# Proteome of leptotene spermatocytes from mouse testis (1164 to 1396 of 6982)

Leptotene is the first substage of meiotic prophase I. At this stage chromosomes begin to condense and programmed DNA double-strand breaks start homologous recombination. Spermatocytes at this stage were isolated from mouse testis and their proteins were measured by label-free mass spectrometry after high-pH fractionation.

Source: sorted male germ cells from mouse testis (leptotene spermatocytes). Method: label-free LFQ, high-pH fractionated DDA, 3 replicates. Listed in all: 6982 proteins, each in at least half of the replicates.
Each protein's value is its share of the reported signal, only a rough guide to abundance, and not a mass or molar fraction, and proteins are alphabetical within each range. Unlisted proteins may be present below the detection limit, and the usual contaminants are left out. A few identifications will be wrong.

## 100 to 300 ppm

Aatf
Abcf1
Actr1a
Adi1
Akap9
Alad
Aldh16a1
Aldh1a2
Aldh3a2
Aldoc
Alkbh5
Ap3d1
Atad1
Atp5if1
Atp6v1c1
Atp6v1e1
Bag1
Baz1a
Baz2a
Bcap31
Bop1
Bpnt1
Brd4
Cand2
Cbr1
Cbx5
Cd2bp2
Cdk1
Cdv3
Cenpv
Chd1l
Ckap4
Clgn
Cmtr1
Cops5
Copz1
Crnkl1
Cstf1
Ctnnb1
Ctnnbl1
Cwf19l1
Cyct
D8Ertd738e
Ddx10
Ddx18
Dock11
Dstn
Dynlrb1
Edc3
Eif2b4
Eif3m
Eif4g3
Ell
Elp2
Eml4
Exosc10
Faf1
Fkbp5
Fsd1
G3bp1
Gatad2b
Gatd3
Gls
Gnl1
Gnl2
Gpkow
Gtf2e1
H2az2/H2az1
Hdgf
Hgs
Hk1
Hmgn2
Hypk
Iah1
Iars2
Ide
Igf2r
Ints4
Ints7
Isoc1
Ist1
Itsn1
Iws1
Jpt1
Kdm5a
Kpna6
Lamtor1
Lgals1
Lrba
LRWD1
Lsm14b
Lsm2
Lzic
Map2k1
Map7d2
Mapk14
Mat2b
Mcam
Me1
Meioc
Metap2
Morc3
Mov10
Mphosph10
Mrpl12
Mtatp8
Mtor
Mvd
Myl12b
Myo1c
Naa35
Napa
Ncbp1
Ndufa4
Ndufa8
Ndufs2
Nelfa
Nelfe
Nlrp4c
Nol6
Nolc1
Nomo1
Nop14
Npm3
Nrbp1
Nrdc
Nudt5
Nup160
Osbp
Osbpl8
Pacsin2
Pals2
Pbdc1
Pcmt1
Pcyt1a
Pgrmc1
Pi4ka
Picalm
Pikfyve
Pin1
Plec
Pls1
Pold2
Polr2e
Polr2h
Ppfia2
Ppil1
Ppp1r2
Ppp1r8
Ppp4r3a
Ppp6r1
Prkdc
Psmd14
Psmd4
Psmg1
Ptpn12
Pum3
Rab5b
Rabep1
Racgap1
Ranbp3
Rap1b
Rbm12
Rbm25
Rcc1
Rif1
Rnf40
Rpap3
Rpia
Rpl32
Rplp1
Rps21
Rps29
Rtf1
Rtn3
Sacm1l
Samm50
Sdad1
Sdf2l1
Sdf4
Sec13
Sec61b
Sec63
Sepsecs
Septin2
Setd3
Sf3b6
Sil1
Sin3a
Sirt1
Smc1a
Snx1
Snx5
Srbd1
Srpra
Srprb
Srrm1
Stat3
Stra8
Stt3b
Supt6h
Suz12
Taf5
Tbc1d2
Tfam
Tfip11
Timeless
Tkt
Tmx1
Tnpo1
Tnrc18
Tpd52l2
Tuba1a
Tubg1
Twf1
Uap1l1
Uba3
Ube2d3
Ube2v1
Ube4b
Ubxn7
Unc45a
Uqcrh
Uqcrq
Urb1
Vps13a
Wbp11
Wdr33
Wdr46
Ywhag
Zc3h15
Znf326
Znf622